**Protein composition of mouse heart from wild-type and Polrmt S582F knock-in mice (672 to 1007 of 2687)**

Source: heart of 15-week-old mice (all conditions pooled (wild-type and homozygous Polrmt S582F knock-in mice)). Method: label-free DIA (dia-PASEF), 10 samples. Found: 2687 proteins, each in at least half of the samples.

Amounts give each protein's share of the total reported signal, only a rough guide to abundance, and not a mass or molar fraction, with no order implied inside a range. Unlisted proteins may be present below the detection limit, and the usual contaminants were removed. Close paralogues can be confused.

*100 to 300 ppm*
Acaa1a (3-ketoacyl-CoA thiolase A, peroxisomal); Acp6 (Lysophosphatidic acid phosphatase type 6); Afg1l (AFG1-like ATPase); Ahcy (Adenosylhomocysteinase); Anp32a (Acidic leucine-rich nuclear phosphoprotein 32 family member A); Anxa3 (Annexin A3); Anxa7 (Annexin A7); Apool (MICOS complex subunit Mic27); Asrgl1 (Isoaspartyl peptidase/L-asparaginase); B2m (Beta-2-microglobulin); Cap2 (Adenylyl cyclase-associated protein 2); Cct2 (T-complex protein 1 subunit beta); Cct5 (T-complex protein 1 subunit epsilon); Cfd (Complement factor D); Chchd7 (Coiled-coil-helix-coiled-coil-helix domain-containing protein 7); Cisd1 (CDGSH iron-sulfur domain-containing protein 1).
Cltb (Clathrin light chain B); Cndp2 (Cytosolic non-specific dipeptidase); Coa3 (Cytochrome c oxidase assembly factor 3 homolog, mitochondrial); Coq5 (2-methoxy-6-polyprenyl-1,4-benzoquinol methylase, mitochondrial); Csrp1 (Cysteine and glycine-rich protein 1); Ctnna1 (Catenin alpha-1); Cttn (Src substrate cortactin); Ddx39b (Spliceosome RNA helicase Ddx39b); Dnaja2 (DnaJ homolog subfamily A member 2); Ehd1 (EH domain-containing protein 1); Elavl1 (ELAV-like protein 1); Eloc (Elongin-C); Erp29 (Endoplasmic reticulum resident protein 29); F2 (Prothrombin); Flna (Filamin-A); Fxn (Frataxin, mitochondrial).
Gnb1 (Guanine nucleotide-binding protein G(I)/G(S)/G(T) subunit beta-1); Gpsm1 (G-protein-signaling modulator 1); Gpt (Alanine aminotransferase 1); Gsr (Glutathione reductase, mitochondrial); Gstz1 (Maleylacetoacetate isomerase); Hmgcl (Hydroxymethylglutaryl-CoA lyase, mitochondrial); Hnrnpl (Heterogeneous nuclear ribonucleoprotein L); Hsd17b4 (Peroxisomal multifunctional enzyme type 2); Isoc1 (Isochorismatase domain-containing protein 1); Itih2 (Inter-alpha-trypsin inhibitor heavy chain H2); Itpa (Inosine triphosphate pyrophosphatase); Jph2 (Junctophilin-2); Lamb1 (Laminin subunit beta-1); Lamb2 (Laminin subunit beta-2); Letm1 (Mitochondrial proton/calcium exchanger protein); Lyrm7 (Complex III assembly factor LYRM7).
Macroh2a1 (Core histone macro-H2A.1); Mapk14 (Mitogen-activated protein kinase 14); Mmab (Corrinoid adenosyltransferase MMAB); Mrpl53 (Large ribosomal subunit protein mL53); Msrb3 (Methionine-R-sulfoxide reductase B3, mitochondrial); Mtfp1 (Mitochondrial fission process protein 1); Mup1 (Major urinary protein 1); Nap1l4 (Nucleosome assembly protein 1-like 4); Naxe (NAD(P)H-hydrate epimerase); Nfu1 (NFU1 iron-sulfur cluster scaffold homolog, mitochondrial); Npepl1 (Probable aminopeptidase NPEPL1); Nudt8 (Mitochondrial coenzyme A diphosphatase NUDT8); Obscn (Obscurin); Pafah1b1 (Platelet-activating factor acetylhydrolase IB subunit beta); Palld (Palladin); Palmd (Palmdelphin).
Pcbp2 (Poly(rC)-binding protein 2); Pcmt1 (Protein-L-isoaspartate(D-aspartate) O-methyltransferase); Pdk1 ([Pyruvate dehydrogenase (acetyl-transferring)] kinase isozyme 1, mitochondrial); Pmpca (Mitochondrial-processing peptidase subunit alpha); Pmpcb (Mitochondrial-processing peptidase subunit beta); Ppp1cb (Serine/threonine-protein phosphatase PP1-beta catalytic subunit); Prkaca (cAMP-dependent protein kinase catalytic subunit alpha); Psma4 (Proteasome subunit alpha type-4); Psmd4 (26S proteasome non-ATPase regulatory subunit 4); Pts (6-pyruvoyl tetrahydrobiopterin synthase); Rap1a (Ras-related protein Rap-1A); Rbp4 (Retinol-binding protein 4); Rnh1 (Ribonuclease inhibitor); Rpl23 (Large ribosomal subunit protein uL14); Rpl7 (Large ribosomal subunit protein uL30); Rpl7a (Large ribosomal subunit protein eL8).
Rps27/Rps27l (Small ribosomal subunit protein eS27); Rps3 (Small ribosomal subunit protein uS3); Rps3a (Small ribosomal subunit protein eS1); Sdr39u1 (Epimerase family protein SDR39U1); Sirt5 (NAD-dependent protein deacylase sirtuin-5, mitochondrial); Skp1 (S-phase kinase-associated protein 1); Slc25a5 (ADP/ATP translocase 2); Slirp (SRA stem-loop-interacting RNA-binding protein, mitochondrial); Snta1 (Alpha-1-syntrophin); Spta1 (Spectrin alpha chain, erythrocytic 1); Srsf7 (Serine/arginine-rich splicing factor 7); Tagln (Transgelin); Tcap (Telethonin); Tcp1 (T-complex protein 1 subunit alpha); Timm8b (Mitochondrial import inner membrane translocase subunit Tim8 B); Tollip (Toll-interacting protein).
Tpd52l2 (Tumor protein D54); Tpm2 (Tropomyosin beta chain); Txn2 (Thioredoxin, mitochondrial); Ube2d3 (Ubiquitin-conjugating enzyme E2 D3).

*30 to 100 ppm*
Aamdc (Mth938 domain-containing protein); Aars2 (Alanine--tRNA ligase, mitochondrial); Abhd14b (Putative protein-lysine deacylase ABHD14B); Abracl (Costars family protein ABRACL); Acot9 (Acyl-coenzyme A thioesterase 9, mitochondrial); Actn1 (Alpha-actinin-1); Actr1b (Beta-centractin); Afg3l2 (Mitochondrial inner membrane m-AAA protease component AFG3L2); Akr1a1 (Aldo-keto reductase family 1 member A1); Alad (Delta-aminolevulinic acid dehydratase); Aldob (Fructose-bisphosphate aldolase B); Ank1 (Ankyrin-1); Apeh (Acylamino-acid-releasing enzyme); Arg1 (Arginase-1); Arhgdib (Rho GDP-dissociation inhibitor 2); Arpc5 (Actin-related protein 2/3 complex subunit 5); Arpp19 (cAMP-regulated phosphoprotein 19); As3mt (Arsenite methyltransferase); Ass1 (Argininosuccinate synthase); Bgn (Biglycan); Bola1 (BolA-like protein 1); Btf3 (Transcription factor BTF3); Btf3l4 (Transcription factor BTF3 homolog 4); C4b (Complement C4-B); Cacybp (Calcyclin-binding protein); Calm1/Calm2/Calm3 (Calmodulin-1); Camk2d (Calcium/calmodulin-dependent protein kinase type II subunit delta); Cand2 (Cullin-associated NEDD8-dissociated protein 2); Canx (Calnexin); Capg (Macrophage-capping protein).
Cast (Calpastatin); Cct4 (T-complex protein 1 subunit delta); Cct6a (T-complex protein 1 subunit zeta); Cct7 (T-complex protein 1 subunit eta); Cdc37 (Hsp90 co-chaperone Cdc37); Cfi (Complement factor I); Chmp2b (Charged multivesicular body protein 2b); Cisd3 (CDGSH iron-sulfur domain-containing protein 3, mitochondrial); Clic1 (Chloride intracellular channel protein 1); Cmpk2 (UMP-CMP kinase 2, mitochondrial); Cmya5 (Cardiomyopathy-associated protein 5); Comt (Catechol O-methyltransferase); Coq10b (Coenzyme Q-binding protein COQ10 homolog B, mitochondrial); Cox17 (Cytochrome c oxidase copper chaperone); Cpn2 (Carboxypeptidase N subunit 2); Cst3 (Cystatin-C); Cstb (Cystatin-B); Cul5 (Cullin-5); Dars2 (Aspartate--tRNA ligase, mitochondrial); Ddost (Dolichyl-diphosphooligosaccharide--protein glycosyltransferase 48 kDa subunit); Dhrs11 (Dehydrogenase/reductase SDR family member 11); Dmd (Dystrophin); Echdc2 (Enoyl-CoA hydratase domain-containing protein 2, mitochondrial); Eef1a1 (Elongation factor 1-alpha 1); Egfr (Epidermal growth factor receptor); Eif2s1 (Eukaryotic translation initiation factor 2 subunit 1); Eif4h (Eukaryotic translation initiation factor 4H); Epb41 (Protein 4.1); Erap1 (Endoplasmic reticulum aminopeptidase 1); Erc1 (ELKS/Rab6-interacting/CAST family member 1).
Etfrf1 (Electron transfer flavoprotein regulatory factor 1); Ezr (Ezrin); Fabp1 (Fatty acid-binding protein, liver); Fech (Ferrochelatase, mitochondrial); Fis1 (Mitochondrial fission 1 protein); Fn1 (Fibronectin); Fxr1 (RNA-binding protein FXR1); G3bp1 (Ras GTPase-activating protein-binding protein 1); Gart (Trifunctional purine biosynthetic protein adenosine-3); Gdi1 (Rab GDP dissociation inhibitor alpha); Glrx3 (Glutaredoxin-3); Gmfb (Glia maturation factor beta); Gpd1l (Glycerol-3-phosphate dehydrogenase 1-like protein); Grb2 (Growth factor receptor-bound protein 2); Gstm7 (Glutathione S-transferase Mu 7); H2-Q10 (H-2 class I histocompatibility antigen, Q10 alpha chain); Hcls1 (Hematopoietic lineage cell-specific protein); Hdgf (Hepatoma-derived growth factor); Hk1 (Hexokinase-1); Hnrnpa1 (Heterogeneous nuclear ribonucleoprotein A1); Hnrnpa3 (Heterogeneous nuclear ribonucleoprotein A3); Hnrnpc (Heterogeneous nuclear ribonucleoproteins C1/C2); Hnrnpf (Heterogeneous nuclear ribonucleoprotein F); Hnrnpm (Heterogeneous nuclear ribonucleoprotein M); Hnrnpu (Heterogeneous nuclear ribonucleoprotein U); Impa1 (Inositol monophosphatase 1); Inhca (Inhibitor of carbonic anhydrase); Isca1 (Iron-sulfur cluster assembly 1 homolog, mitochondrial); Kif5b (Kinesin-1 heavy chain); Krt19 (Keratin, type I cytoskeletal 19).
Kyat1 (Kynurenine--oxoglutarate transaminase 1); Kyat3 (Kynurenine--oxoglutarate transaminase 3); Lims1 (LIM and senescent cell antigen-like-containing domain protein 1); Lmcd1 (LIM and cysteine-rich domains protein 1); Lmnb1 (Lamin-B1); Lmnb2 (Lamin-B2); Lmod2 (Leiomodin-2); Lsm3 (U6 snRNA-associated Sm-like protein LSm3); Lzic (Protein LZIC); Maob (Amine oxidase [flavin-containing] B); Map7d1 (MAP7 domain-containing protein 1); Mapre1 (Microtubule-associated protein RP/EB family member 1); Mapre3 (Microtubule-associated protein RP/EB family member 3); Mapt (Microtubule-associated protein tau); Mcpt4 (Mast cell protease 4); Me1 (NADP-dependent malic enzyme); Metap2 (Methionine aminopeptidase 2); Mfap5 (Microfibrillar-associated protein 5); Mix23 (Protein MIX23); Mlycd (Malonyl-CoA decarboxylase, mitochondrial); Mrpl18 (Large ribosomal subunit protein uL18m); Mrpl28 (Large ribosomal subunit protein bL28m); Mrpl40 (Large ribosomal subunit protein mL40); Mrps28 (Small ribosomal subunit protein bS1m); Mtap (S-methyl-5'-thioadenosine phosphorylase); Mtfr1l (Mitochondrial fission regulator 1-like); Mup18/Mup6/Mup11 (Major urinary protein 18); Mvp (Major vault protein); Myl9 (Myosin regulatory light polypeptide 9); Naxd (ATP-dependent (S)-NAD(P)H-hydrate dehydratase).
Ndufaf1 (Complex I intermediate-associated protein 30, mitochondrial); Nfs1 (Cysteine desulfurase); Nmnat3 (Nicotinamide/nicotinic acid mononucleotide adenylyltransferase 3); Nol3 (Nucleolar protein 3); Npepps (Puromycin-sensitive aminopeptidase); Npm1 (Nucleophosmin); Nqo1 (NAD(P)H dehydrogenase [quinone] 1); Nt5c3a (Cytosolic 5'-nucleotidase 3A); Nudc (Nuclear migration protein nudC); Ogn (Mimecan); Opa3 (Optic atrophy 3 protein homolog); Orm1 (Alpha-1-acid glycoprotein 1); Orm2 (Alpha-1-acid glycoprotein 2); Otub1 (Ubiquitin thioesterase OTUB1); Oxnad1 (Oxidoreductase NAD-binding domain-containing protein 1); P01864 (Ig gamma-2A chain C region secreted form); P06330 (Ig heavy chain V region AC38 205.12); Pabpc1 (Polyadenylate-binding protein 1); Pacsin3 (Protein kinase C and casein kinase II substrate protein 3); Pcnp (PEST proteolytic signal-containing nuclear protein); Pdcd5 (Programmed cell death protein 5); Perm1 (PGC-1 and ERR-induced regulator in muscle protein 1); Pfdn1 (Prefoldin subunit 1); Pfdn2 (Prefoldin subunit 2); Pfdn6 (Prefoldin subunit 6); Pgm5 (Phosphoglucomutase-like protein 5); Pgp (Glycerol-3-phosphate phosphatase); Picalm (Phosphatidylinositol-binding clathrin assembly protein); Ppp1r12b (Protein phosphatase 1 regulatory subunit 12B); Ppp1r7 (Protein phosphatase 1 regulatory subunit 7).
Prkaa2 (5'-AMP-activated protein kinase catalytic subunit alpha-2); Prkar2a (cAMP-dependent protein kinase type II-alpha regulatory subunit); Psma2 (Proteasome subunit alpha type-2); Psma3 (Proteasome subunit alpha type-3); Psmb4 (Proteasome subunit beta type-4); Psmc1 (26S proteasome regulatory subunit 4); Psmc2 (26S proteasome regulatory subunit 7); Psmc4 (26S proteasome regulatory subunit 6B); Psmc5 (26S proteasome regulatory subunit 8); Psmd6 (26S proteasome non-ATPase regulatory subunit 6); Psmd9 (26S proteasome non-ATPase regulatory subunit 9); Psme1 (Proteasome activator complex subunit 1); Psme2 (Proteasome activator complex subunit 2); Ptges2 (Prostaglandin E synthase 2); Qki (KH domain-containing RNA-binding protein QKI); Rab14 (Ras-related protein Rab-14); Ranbp1 (Ran-specific GTPase-activating protein); Rars1 (Arginine--tRNA ligase, cytoplasmic); Rbpms (RNA-binding protein with multiple splicing); Rhoa (Transforming protein RhoA); Rnpep (Aminopeptidase B); Rpl10a (Large ribosomal subunit protein uL1); Rpl17 (Large ribosomal subunit protein uL22); Rpl27 (Large ribosomal subunit protein eL27); Rpl27a (Large ribosomal subunit protein uL15); Rpl30 (Large ribosomal subunit protein eL30); Rpl31 (Large ribosomal subunit protein eL31); Rpl35a (Large ribosomal subunit protein eL33); Rpl4 (Large ribosomal subunit protein uL4); Rplp0 (Large ribosomal subunit protein uL10).
Rplp2 (Large ribosomal subunit protein P2); Rps14 (Small ribosomal subunit protein uS11); Rps15a (Small ribosomal subunit protein uS8); Rps18 (Small ribosomal subunit protein uS13); Rps2 (Small ribosomal subunit protein uS5); Rps6 (Small ribosomal subunit protein eS6); Rps9 (Small ribosomal subunit protein uS4); Rtcb (RNA-splicing ligase RtcB homolog); Ryr2 (Ryanodine receptor 2); S100a6 (Protein S100-A6); Saa1 (Serum amyloid A-1 protein); Samm50 (Sorting and assembly machinery component 50 homolog); Sarnp (SAP domain-containing ribonucleoprotein); Sars1 (Serine--tRNA ligase, cytoplasmic); Sco1 (Protein SCO1 homolog, mitochondrial); Sdhd (Succinate dehydrogenase [ubiquinone] cytochrome b small subunit, mitochondrial); Sec23a (Protein transport protein Sec23A); Septin11 (Septin-11); Serpinb6 (Serpin B6); Sfpq (Splicing factor, proline- and glutamine-rich); Sgta (Small glutamine-rich tetratricopeptide repeat-containing protein alpha); Sh3bgrl3 (SH3 domain-binding glutamic acid-rich-like protein 3); Shmt2 (Serine hydroxymethyltransferase, mitochondrial); Slmap (Sarcolemmal membrane-associated protein); Smim20 (Small integral membrane protein 20); Snca (Alpha-synuclein); Snrpd3 (Small nuclear ribonucleoprotein Sm D3); Sptb (Spectrin beta chain, erythrocytic); Sqor (Sulfide:quinone oxidoreductase, mitochondrial); Srsf1 (Serine/arginine-rich splicing factor 1).
Stom (Stomatin); Synpo2 (Synaptopodin-2); Tango2 (Transport and Golgi organization 2 homolog); Tars2 (Threonine--tRNA ligase, mitochondrial); Thbs1 (Thrombospondin-1); Tom1l2 (TOM1-like protein 2); Tpm4 (Tropomyosin alpha-4 chain); Trappc3 (Trafficking protein particle complex subunit 3); Tsfm (Elongation factor Ts, mitochondrial); Ttr (Transthyretin); Tubb2a (Tubulin beta-2A chain); Tubb2b (Tubulin beta-2B chain); Txlnb (Beta-taxilin); Txndc12 (Thioredoxin domain-containing protein 12); Txnrd1 (Thioredoxin reductase 1, cytoplasmic); Ube2l3 (Ubiquitin-conjugating enzyme E2 L3); Ube2m (NEDD8-conjugating enzyme Ubc12); Ube2n (Ubiquitin-conjugating enzyme E2 N); Uchl1 (Ubiquitin carboxyl-terminal hydrolase isozyme L1); Usp5 (Ubiquitin carboxyl-terminal hydrolase 5); Vat1 (Synaptic vesicle membrane protein VAT-1 homolog); Vbp1 (Prefoldin subunit 3); Vps35 (Vacuolar protein sorting-associated protein 35); Vwa5a (von Willebrand factor A domain-containing protein 5A); Wars1 (Tryptophan--tRNA ligase, cytoplasmic); Xirp1 (Xin actin-binding repeat-containing protein 1).